**Protein content of saline-infused Apoe-deficient mouse aorta (rows 1–190 of 761)**

Male Apoe-/- mice on a C57BL/6J background received saline through a subcutaneous osmotic minipump for 14 or 28 days, as controls for angiotensin II-induced aneurysm. Each aorta, from arch to infrarenal segment, was cut into eight anatomical segments, and the measurements from all segments are combined here.

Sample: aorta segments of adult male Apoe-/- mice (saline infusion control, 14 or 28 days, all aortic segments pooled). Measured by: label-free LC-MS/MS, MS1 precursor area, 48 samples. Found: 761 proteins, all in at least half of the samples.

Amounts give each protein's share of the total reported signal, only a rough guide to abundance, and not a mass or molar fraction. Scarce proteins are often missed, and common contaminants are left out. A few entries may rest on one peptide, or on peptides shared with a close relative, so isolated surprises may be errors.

| Symbol | Protein | Share (%) | Detected in |
| --- | --- | --- | --- |
| haemaglobin | Alpha globin 1 | 23 | 48/48 |
| Alb | Albumin | 7.9 | 48/48 |
| Tagln | Transgelin | 5 | 48/48 |
| Vim | Vimentin | 2.6 | 48/48 |
| Csrp1 | Cysteine and glycine-rich protein 1 | 1.7 | 48/48 |
| Hbbt1 | Beta-globin | 1.5 | 48/48 |
| Acta2 | Actin, aortic smooth muscle | 1.2 | 48/48 |
| Ppia | Peptidyl-prolyl cis-trans isomerase A | 1.2 | 48/48 |
| Tagln2 | Transgelin-2 | 1.1 | 48/48 |
| Gapdh | Glyceraldehyde-3-phosphate dehydrogenase | 1.1 | 48/48 |
| Cnn1 | Calponin-1 | 1.1 | 48/48 |
| Dstn | Destrin | 1 | 48/48 |
| Actb | Actin, cytoplasmic 1 | 0.76 | 48/48 |
| Csrp2 | Cysteine and glycine-rich protein 2 | 0.69 | 48/48 |
| Vcl | Vinculin | 0.67 | 48/48 |
| Hbb-b2 | Hemoglobin subunit beta-2 | 0.64 | 48/48 |
| Lpp | Lipoma-preferred partner homolog | 0.63 | 48/48 |
| Fbln5 | Fibulin-5 | 0.61 | 48/48 |
| Eef1a1 | Elongation factor 1-alpha 1 | 0.53 | 48/48 |
| Myl9 | Myosin regulatory light polypeptide 9 | 0.51 | 48/48 |
| Lum | Lumican | 0.51 | 48/48 |
| Atp5f1b | ATP synthase F(1) complex catalytic subunit beta, mitochondrial | 0.49 | 48/48 |
| Fabp4 | Fatty acid-binding protein, adipocyte | 0.48 | 48/48 |
| Ca3 | Carbonic anhydrase 3 | 0.45 | 48/48 |
| Ywhaz | 14-3-3 protein zeta/delta | 0.41 | 48/48 |
| Aoc3 | Amine oxidase [copper-containing] 3 | 0.39 | 48/48 |
| Zyx | Zyxin | 0.39 | 48/48 |
| Hspb1 | Heat shock protein beta-1 | 0.38 | 48/48 |
| Dcn | Decorin | 0.34 | 48/48 |
| Fhl1 | Four and a half LIM domains 1, isoform CRA_b | 0.33 | 48/48 |
| Ahsg | Alpha-2-HS-glycoprotein | 0.33 | 48/48 |
| Hist1h2bp | Histone H2B type 1-P | 0.32 | 48/48 |
| Gsn | Gelsolin | 0.32 | 48/48 |
| Prdx2 | Peroxiredoxin-2 | 0.31 | 48/48 |
| H4c1 | Histone H4 | 0.3 | 48/48 |
| Anxa2 | Annexin A2 | 0.3 | 48/48 |
| Serpina3k | Serine protease inhibitor A3K | 0.28 | 48/48 |
| Col18a1 | Collagen alpha-1(XVIII) chain | 0.28 | 48/48 |
| Apoa1 | Apolipoprotein A-I | 0.27 | 48/48 |
| Myh11 | Myosin-11 | 0.26 | 48/48 |
| Atp5f1a | ATP synthase F(1) complex subunit alpha, mitochondrial | 0.26 | 48/48 |
| Eno1 | Alpha-enolase | 0.26 | 48/48 |
| Ttr | Transthyretin | 0.24 | 48/48 |
| Cavin1 | Caveolae-associated protein 1 | 0.24 | 48/48 |
| Gstp1 | Glutathione S-transferase P 1 | 0.23 | 48/48 |
| Aco2 | Aconitate hydratase, mitochondrial | 0.23 | 48/48 |
| Arhgdia | Rho GDP-dissociation inhibitor 1 | 0.23 | 48/48 |
| Pdlim1 | PDZ and LIM domain protein 1 | 0.23 | 48/48 |
| Pfn1 | Profilin-1 | 0.23 | 48/48 |
| Hspa8 | Heat shock cognate 71 kDa protein | 0.23 | 48/48 |
| Prdx1 | Peroxiredoxin-1 | 0.22 | 48/48 |
| Lgals1 | Galectin-1 | 0.22 | 48/48 |
| Ahnak | Protein Ahnak | 0.22 | 48/48 |
| Crip2 | Cysteine-rich protein 2 | 0.21 | 48/48 |
| Apoa4 | Apolipoprotein A-IV | 0.21 | 48/48 |
| Actn1 | Alpha actinin 1a | 0.21 | 48/48 |
| Lmna | Prelamin-A/C | 0.21 | 48/48 |
| Tpi1 | Triosephosphate isomerase | 0.2 | 48/48 |
| Bgn | Biglycan | 0.2 | 48/48 |
| Aldoa | Fructose-bisphosphate aldolase | 0.2 | 48/48 |
| Hpx | Hemopexin | 0.19 | 48/48 |
| Mylk | Myosin light chain kinase, smooth muscle | 0.19 | 48/48 |
| Serpina1e | Alpha-1-antitrypsin 1-5 | 0.19 | 48/48 |
| Wdr1 | WD repeat-containing protein 1 | 0.19 | 48/48 |
| Mdh1 | Malate dehydrogenase, cytoplasmic | 0.19 | 48/48 |
| Itgb1 | Integrin beta-1 | 0.18 | 48/48 |
| Ckb | Creatine kinase B-type | 0.18 | 48/48 |
| Anxa5 | Annexin A5 | 0.18 | 48/48 |
| Hist2h2aa1 | Histone H2A type 2-A | 0.17 | 46/48 |
| Gstm1 | Glutathione S-transferase Mu 1 | 0.17 | 48/48 |
| Anxa1 | Annexin A1 | 0.17 | 48/48 |
| Pgam1 | Phosphoglycerate mutase 1 | 0.17 | 48/48 |
| Mfge8 | Lactadherin | 0.17 | 48/48 |
| Cox6a1 | Cytochrome c oxidase subunit 6A, mitochondrial | 0.17 | 44/48 |
| Dpysl2 | Dihydropyrimidinase-related protein 2 | 0.17 | 48/48 |
| Tubb5 | Tubulin beta-5 chain | 0.17 | 48/48 |
| Tf | Serotransferrin | 0.16 | 48/48 |
| Tln1 | Talin-1 | 0.16 | 48/48 |
| Ehd2 | EH domain-containing protein 2 | 0.16 | 48/48 |
| Pdlim7 | PDZ and LIM domain protein 7 | 0.16 | 48/48 |
| Tubb4b | Tubulin beta-4B chain | 0.16 | 48/48 |
| Hsp90ab1 | Heat shock protein HSP 90-beta | 0.16 | 48/48 |
| Pebp1 | Phosphatidylethanolamine-binding protein 1 | 0.16 | 46/48 |
| Rps27a | Ubiquitin-ribosomal protein eS31 fusion protein | 0.16 | 48/48 |
| Aldh2 | Aldehyde dehydrogenase, mitochondrial | 0.16 | 48/48 |
| Mdh2 | Malate dehydrogenase, mitochondrial | 0.15 | 48/48 |
| Cfl1 | Cofilin-1 | 0.15 | 48/48 |
| Hspa5 | Endoplasmic reticulum chaperone BiP | 0.15 | 48/48 |
| Smtn | Smoothelin | 0.15 | 48/48 |
| Cap1 | Adenylyl cyclase-associated protein 1 | 0.15 | 48/48 |
| Pdlim3 | PDZ and LIM domain protein 3 | 0.14 | 48/48 |
| Prelp | Prolargin | 0.14 | 48/48 |
| Pdia3 | Protein disulfide-isomerase A3 | 0.14 | 48/48 |
| Cnn3 | Calponin-3 | 0.14 | 48/48 |
| Col1a1 | Collagen alpha-1(I) chain | 0.14 | 48/48 |
| Crip1 | Cysteine-rich protein 1 | 0.14 | 47/48 |
| Tkt | Transketolase | 0.14 | 48/48 |
| Tns1 | Tensin-1 | 0.14 | 48/48 |
| Fblim1 | Filamin-binding LIM protein 1 | 0.14 | 48/48 |
| Ca2 | Carbonic anhydrase 2 | 0.14 | 47/48 |
| Ltbp4 | Latent-transforming growth factor beta-binding protein 4 | 0.13 | 48/48 |
| Ighm | Immunoglobulin heavy constant mu | 0.13 | 48/48 |
| Ywhae | 14-3-3 protein epsilon | 0.13 | 48/48 |
| Pgk1 | Phosphoglycerate kinase 1 | 0.12 | 48/48 |
| H3-5 | Histone H3.3C | 0.12 | 48/48 |
| Lmcd1 | LIM and cysteine-rich domains protein 1 | 0.12 | 48/48 |
| Calr | Calreticulin | 0.12 | 48/48 |
| Stau1 | Double-stranded RNA-binding protein Staufen homolog 1 | 0.12 | 35/48 |
| Col1a2 | Collagen alpha-2(I) chain | 0.11 | 48/48 |
| H1-4 | Histone H1.4 | 0.11 | 48/48 |
| Actn4 | Alpha-actinin-4 | 0.11 | 48/48 |
| Acaa2 | 3-ketoacyl-CoA thiolase, mitochondrial | 0.11 | 46/48 |
| Ywhaq | 14-3-3 protein theta | 0.11 | 48/48 |
| Oxct1 | Succinyl-CoA:3-ketoacid coenzyme A transferase 1, mitochondrial | 0.11 | 48/48 |
| Txn | Thioredoxin | 0.11 | 47/48 |
| Cdh13 | Cadherin-13 | 0.11 | 48/48 |
| S100a6 | Protein S100-A6 | 0.1 | 47/48 |
| Ighg2c | Protein Ighg2c | 0.1 | 47/48 |
| Sod3 | Extracellular superoxide dismutase [Cu-Zn] | 0.1 | 48/48 |
| Hspd1 | 60 kDa heat shock protein, mitochondrial | 0.1 | 48/48 |
| P4hb | Protein disulfide-isomerase | 0.1 | 48/48 |
| Col6a1 | Collagen alpha-1(VI) chain | 0.1 | 48/48 |
| Hsp90b1 | Endoplasmin | 0.1 | 48/48 |
| Pgm5 | Phosphoglucomutase-like protein 5 | 0.1 | 48/48 |
| Uqcrc1 | Cytochrome b-c1 complex subunit 1, mitochondrial | 0.099 | 48/48 |
| Etfa | Electron transfer flavoprotein subunit alpha, mitochondrial | 0.098 | 48/48 |
| Uchl1 | Ubiquitin carboxyl-terminal hydrolase isozyme L1 | 0.098 | 48/48 |
| Hspg2 | Basement membrane-specific heparan sulfate proteoglycan core protein | 0.097 | 48/48 |
| Hint1 | Adenosine 5'-monophosphoramidase HINT1 | 0.097 | 48/48 |
| Gc | Vitamin D-binding protein | 0.096 | 48/48 |
| Etfb | Electron transfer flavoprotein subunit beta | 0.093 | 48/48 |
| Tgfb1i1 | Transforming growth factor beta-1-induced transcript 1 protein | 0.092 | 48/48 |
| Acat1 | Acetyl-CoA acetyltransferase, mitochondrial | 0.09 | 48/48 |
| Hist1h2ab | Histone H2A type 1 | 0.087 | 44/48 |
| Park7 | Parkinson disease protein 7 homolog | 0.087 | 48/48 |
| Fmo2 | Dimethylaniline monooxygenase [N-oxide-forming] 2 | 0.087 | 48/48 |
| Fasn | Fatty acid synthase | 0.087 | 48/48 |
| Msn | Moesin | 0.087 | 48/48 |
| Ogn | Mimecan | 0.085 | 48/48 |
| Mug1 | Murinoglobulin-1 | 0.084 | 48/48 |
| Ighg2b | Immunoglobulin heavy constant gamma 2B | 0.084 | 48/48 |
| Cald1 | Protein Cald1 | 0.08 | 48/48 |
| Fgg | Fibrinogen gamma chain | 0.079 | 48/48 |
| Ptgis | Prostacyclin synthase | 0.077 | 48/48 |
| Fn1 | Fibronectin | 0.077 | 48/48 |
| Sh3bgrl3 | SH3 domain-binding glutamic acid-rich-like protein 3 | 0.077 | 43/48 |
| Aspn | Asporin | 0.077 | 48/48 |
| Rbp1 | Retinol-binding protein 1 | 0.077 | 40/48 |
| Tuba4a | Tubulin alpha-4A chain | 0.076 | 40/48 |
| Cox5a | Cytochrome c oxidase subunit 5A, mitochondrial | 0.076 | 47/48 |
| Aldh6a1 | Methylmalonate-semialdehyde/malonate-semialdehyde dehydrogenase [acylating], mitochondrial | 0.076 | 46/48 |
| Cav1 | Caveolin-1 | 0.075 | 48/48 |
| Gpi | Glucose-6-phosphate isomerase | 0.074 | 48/48 |
| H1-3 | Histone H1.3 | 0.073 | 47/48 |
| Hp | Haptoglobin | 0.073 | 48/48 |
| Ywhag | 14-3-3 protein gamma | 0.073 | 48/48 |
| S100a10 | Protein S100-A10 | 0.072 | 46/48 |
| Itga8 | Integrin alpha-8 | 0.071 | 48/48 |
| Gpx1 | Glutathione peroxidase 1 | 0.07 | 48/48 |
| Acadl | Long-chain specific acyl-CoA dehydrogenase, mitochondrial | 0.07 | 48/48 |
| Bcam | Basal cell adhesion molecule | 0.07 | 48/48 |
| Akr1b1 | Aldo-keto reductase family 1 member B1 | 0.07 | 48/48 |
| Cd200 | OX-2 membrane glycoprotein | 0.069 | 47/48 |
| Tgm2 | Protein-glutamine gamma-glutamyltransferase 2 | 0.068 | 48/48 |
| Cs | Citrate synthase, mitochondrial | 0.068 | 48/48 |
| Esd | S-formylglutathione hydrolase | 0.068 | 48/48 |
| Gdi2 | Rab GDP dissociation inhibitor beta | 0.067 | 48/48 |
| Serpina1b | Alpha-1-antitrypsin 1-2 | 0.067 | 48/48 |
| Decr1 | 2,4-dienoyl-CoA reductase [(3E)-enoyl-CoA-producing], mitochondrial | 0.067 | 47/48 |
| Serpinc1 | Antithrombin-III | 0.066 | 48/48 |
| Serpinh1 | Serpin H1 | 0.066 | 48/48 |
| Col6a2 | Collagen alpha-2(VI) chain | 0.064 | 47/48 |
| Cnn2 | Calponin-2 | 0.064 | 48/48 |
| Cox4i1 | Cytochrome c oxidase subunit 4 isoform 1, mitochondrial | 0.063 | 47/48 |
| Glud1 | Glutamate dehydrogenase 1, mitochondrial | 0.063 | 48/48 |
| Ywhah | 14-3-3 protein eta | 0.062 | 48/48 |
| Hadha | Trifunctional enzyme subunit alpha, mitochondrial | 0.062 | 48/48 |
| Aebp1 | Adipocyte enhancer-binding protein 1 | 0.062 | 48/48 |
| Cltc | Clathrin heavy chain | 0.061 | 48/48 |
| Gpd1 | Glycerol-3-phosphate dehydrogenase [NAD(+)], cytoplasmic | 0.061 | 48/48 |
| Fermt2 | Fermitin family homolog 2 | 0.061 | 48/48 |
| Lmod1 | Leiomodin-1 | 0.061 | 48/48 |
| Vdac1 | Non-selective voltage-gated ion channel VDAC1 | 0.06 | 48/48 |
| Plin4 | Perilipin-4 | 0.06 | 48/48 |
| Capn2 | Calpain-2 catalytic subunit | 0.06 | 48/48 |
| Suclg1 | Succinate--CoA ligase [ADP/GDP-forming] subunit alpha, mitochondrial | 0.059 | 48/48 |
| Mtco2 | Cytochrome c oxidase subunit 2 | 0.059 | 48/48 |
| Mcam | Cell surface glycoprotein MUC18 | 0.058 | 48/48 |
| Hadhb | Trifunctional enzyme subunit beta, mitochondrial | 0.058 | 45/48 |
| Eci1 | Enoyl-CoA delta isomerase 1, mitochondrial | 0.058 | 47/48 |

Smooth muscle contractile proteins such as transgelin, calponin-1, smooth muscle actin and myosin-11 rank high, as expected for the aortic media. Haemoglobin, albumin and other plasma proteins reflect blood retained in the vessel. Fabp4, Aoc3 and carbonic anhydrase 3 point to perivascular adipose tissue that stayed with the dissected aorta. The 48 replicates are the eight segments from each of only a few mice, not 48 separate animals.